**NEDD4 family-interacting protein 1 (Ndfip1), Mus musculus [Q8R0W6]**

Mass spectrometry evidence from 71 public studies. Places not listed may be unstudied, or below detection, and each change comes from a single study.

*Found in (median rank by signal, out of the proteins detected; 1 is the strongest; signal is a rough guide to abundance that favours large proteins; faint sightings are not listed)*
  Hepa 1-6 cells	no. 1600 of 6100 (2 studies, 1000 to 2100)
  full-grown oocytes	no. 1400 of 3400 (1 study)
  oocytes	no. 1600 of 3800 (2 studies, 1300 to 1800)
  late 1-cell embryo	no. 2000 of 5200 (2 studies, 1900 to 2000)
  MII oocytes	no. 2100 of 5200 (2 studies, 1800 to 2500)
  late 2-cell embryo	no. 2200 of 5200 (2 studies, 2100 to 2200)
  mast cells	no. 2700 of 6600 (1 study)
  NIH-3T3 cells	no. 2800 of 6800 (1 study)
  cortex	no. 2900 of 6700 (1 study)
  cortical neurons	no. 3100 of 6900 (3 studies, 2800 to 5000)
  pancreatic cancer cells	no. 3200 of 7100 (1 study)
  hippocampus	no. 3400 of 6800 (3 studies, 3300 to 5800)
  activated CD4+ T cells	no. 2800 of 4600 (2 studies, 2400 to 3300)
  embryonic fibroblasts	no. 3700 of 7700 (5 studies, 1300 to 5300)
  hepatoma cells	no. 3900 of 8600 (1 study)
  spinal cord stem cell cultures	no. 3800 of 7700 (1 study)
  E0771 cells	no. 3300 of 6000 (1 study)
  C2C12 cells	no. 3800 of 7200 (1 study)
  primary neurons	no. 4500 of 9200 (1 study)
  CD8+ T cells	no. 3900 of 7100 (5 studies, 2400 to 4700)
  Ba/F3 cells	no. 3600 of 5700 (1 study)
  kidney tubules	no. 3600 of 5600 (1 study)
  Th2 cells	no. 4200 of 7200 (1 study)
  ML-1 cells	no. 4100 of 7000 (1 study)
  hypothalamus	no. 4100 of 6700 (2 studies, 3800 to 4300)
  liver sinusoidal endothelial cells	no. 4000 of 6500 (1 study)
  liver	no. 4700 of 8700 (2 studies, 4700 to 4800)
  cytotoxic T cells	no. 4200 of 6800 (3 studies, 3200 to 4500)
  CD4+ T cells	no. 4300 of 7100 (1 study)
  dorsal root ganglion	no. 5100 of 8800 (2 studies)
  lung	no. 5400 of 9700 (1 study)
  cerebral cortex	no. 4900 of 7800 (2 studies, 3800 to 6000)
  retina	no. 4800 of 7300 (1 study)
  glomeruli	no. 6300 of 9700 (1 study)

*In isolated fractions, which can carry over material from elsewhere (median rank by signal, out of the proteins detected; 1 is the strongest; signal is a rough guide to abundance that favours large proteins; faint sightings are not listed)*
  B16-F1R2 cells, extracellular vesicles	no. 35 of 1500 (1 study)
  B16-F1 cells, extracellular vesicles	no. 64 of 1500 (1 study)
  B16-F10 cells, extracellular vesicles	no. 98 of 1500 (1 study)
  E0771 LM2 cells, plasma membrane	no. 480 of 3300 (1 study)

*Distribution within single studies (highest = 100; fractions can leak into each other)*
  late 1-cell embryo 100, late 2-cell embryo 78, 4-cell embryo 72, MII oocytes 68, down to morula 25
  fractions of 4T1 cells: motile vesicles 100, small extracellular vesicles 75, blebbisomes 63, 2800 g pellet 9, down to large extracellular vesicles 8

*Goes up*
  primary B cells from mouse lymph nodes | activated vs naive | quantified only in Activated control (n=3)
  membrane fraction of bone marrow cells from INR leukemic mice cultured ex vivo | methyl beta-cyclodextrin (24 h) vs vehicle | 1.5x (n=3)
  primary CD4+ T cells from mice transduced with an empty vector | CD3/CD28 activation for 24 h vs non-stimulated, empty vector | 2.6x (n=4)
  primary CD4+ T cells from mice transduced with an empty vector | CD3/CD28 activation for 48 h vs non-stimulated, empty vector | 5.5x (n=4)
  mouse CD8 T cells activated and expanded in culture for 8 days | Dot1l knockout vs wild type | 1.8x (n=4)
  CD8+ T cells from wild-type mice | CD3/CD28 stimulation for 48 h vs not stimulated, Foxk1 knockout | quantified only in KO 48 h (n=4)
  EpCAM+ colonic epithelial cells sorted from distal colon of C57BL/6 mice | wild-type C. rodentium-attached cells (6 dpi) vs uninfected | 1.7x (n=3)
  EpCAM+ colonic epithelial cells sorted from distal colon of C57BL/6 mice | CRM12 C. rodentium-attached cells (6 dpi) vs uninfected | 1.7x (n=3)
  cultured primary mouse mast cells | IL-4 vs untreated | 4.6x (n=4)
  cultured primary mouse mast cells | IgE and IL-4 vs untreated | 6.3x (n=4)
  cultured primary mouse mast cells | IL-4 and IL-33 vs untreated | 6.3x (n=4)
  cultured primary mouse mast cells | IgE, IL-4 and IL-33 vs untreated | 7x (n=4)
  mouse embryonic fibroblast (MEF) cells | osmotic stress (sucrose 450 mosm/L, 24 h) vs control medium, both Bpgm knockdown | 5x (n=5)
  pancreas of mice | cerulein-induced acute pancreatitis vs sham | 1.7x (n=6)
  splenic B cells from adult C57BL/6J mice | fluvastatin pre-treatment vs none, both LPS + IL-4 in normal medium | 2.4x (n=4)
  splenic B cells from adult C57BL/6J mice | fluvastatin pre-treatment vs none, both LPS + IL-4 in cholesterol-free medium | 3.9x (n=4)

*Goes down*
  mouse oocytes and preimplantation embryos | 8-cell embryo vs 4-cell embryo | 1.6x (n=3)
  secreted proteins in concentrated culture supernatant of mouse 9091 pancreatic cancer cells | trametinib plus nintedanib (7 days) vs untreated | quantified only in 9091 control (n=3)
  splenic CD23+ B cells from mice, purified and stimulated in vitro | TLR9 ligand added vs none, in wild-type B cells stimulated with anti-IgM and anti-CD40 | 1.5x (n=4)
  splenic CD23+ B cells from mice, purified and stimulated in vitro | TLR9 ligand added vs none, in Rock1 knockout B cells stimulated with anti-IgM and anti-CD40 | 1.7x (n=4)
  blastocysts from C57BL/6J female x PWK/PhJ male mice, cultured in vitro from 8-cell embryos vs full-grown oocytes of C57BL/6J female mice | blastocyst vs full-grown oocyte | quantified only in Full-grown oocyte (n=2)
  in vitro activated cytotoxic T lymphocytes from mouse, maintained in IL-2 | Usp30 knockout vs wild type, IL-2 maintained | 1.6x (n=4)
  in vitro activated cytotoxic T lymphocytes from mouse, maintained in IL-2 | Usp30 knockout vs wild type, both restimulated with anti-CD3 for 4.5 h | 1.5x (n=4)
  in vitro activated cytotoxic T lymphocytes from mouse, maintained in IL-2 | cycloheximide vs none, during 4.5 h anti-CD3 restimulation, wild type | 25x (n=4)
  in vitro activated cytotoxic T lymphocytes from mouse, maintained in IL-2 | cycloheximide vs none, during 4.5 h anti-CD3 restimulation, Usp30 knockout | 21x (n=4)
  mouse embryonic fibroblasts and early iPSC colonies during reprogramming with Yamanaka factors | day 3 vs day 0 of reprogramming, wild-type | 2.7x (n=3)
  mouse embryonic fibroblasts and early iPSC colonies during reprogramming with Yamanaka factors | day 3 vs day 0 of reprogramming, CYLD-deficient | 2.3x (n=3)
  cultured early preimplantation embryos of mice | untreated culture for 12 h vs 0 h | 2.2x (n=2)
  oocyte-like cells (mini-oocytes) induced in culture from mouse embryonic stem cells vs fully grown oocytes collected from ovaries of mice | 4F mini-oocytes (day 21) vs in vivo fully grown oocytes | quantified only in In vivo oocytes (n=3)

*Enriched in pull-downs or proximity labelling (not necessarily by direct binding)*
  anti-HA pull-downs from immortalized mouse embryonic fibroblasts | LysoTag lysosome IP vs mock IP, wild-type VPS35 | 17x (n=6)
  anti-HA pull-downs from immortalized mouse embryonic fibroblasts | LysoTag lysosome IP vs mock IP, VPS35 D620N | 11x (n=6)
  anti-HA pull-downs from homozygous VPS35 D620N knock-in mouse embryonic fibroblasts | LysoTag lysosome IP vs mock IP | 9.7x (n=6)
  TurboID streptavidin pull-downs from mouse embryonic fibroblast cells | TurboID pull-down vs general negative control | 4.1x (n=5)
  biotinylated proteins captured from hippocampal CA1 pyramidal neurons of mice | PSD95 intrabody-TurboID vs control TurboID, wild-type mice, 6 months | 2.9x (n=4)
  anti-GFP pull-downs from mouse mCCD cortical collecting duct cells | Nedd4-2-GFP pull-down vs GFP alone, both treated with MG132 and chloroquine for 4 h | quantified only in Nedd4-2-GFP (n=3)
  anti-HA lysosome immunoprecipitates from mouse Neuro-2a neuroblastoma cells | TMEM192-3xHA anti-HA LysoIP vs untagged background, cells without human APOE | 16x (n=3)
  anti-HA lysosome immunoprecipitates from mouse Neuro-2a neuroblastoma cells | TMEM192-3xHA anti-HA LysoIP vs untagged background, cells expressing human APOE4 | 31x (n=3)
  streptavidin pull-downs of TurboID-biotinylated proteins from mouse N2a neuroblastoma cells stably expressing TurboID, labelled with 50 µM biotin for 30 min | BIN1 isoform 1-TurboID vs cytosolic TurboID proximity labeling | 2.7x (n=3)
  anti-FLAG pull-downs from conditionally immortalized mouse podocytes (hsMPs) expressing 3XFLAG-tagged protein | 3XFLAG-YAP pull-down vs 3XFLAG-Ruby pull-down | quantified only in YAP bait (n=5)

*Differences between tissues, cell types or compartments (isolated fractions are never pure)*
  extracellular vesicles from mouse 4T1 breast cancer cells | MoVes vs large EVs | 10x higher (n=3)
  Mus musculus T-cell blasts | TIS vs parental cell lysate | 14x higher (n=3)
  Mus musculus T-cell blasts | exosomes vs parental cell lysate | 14x higher (n=3)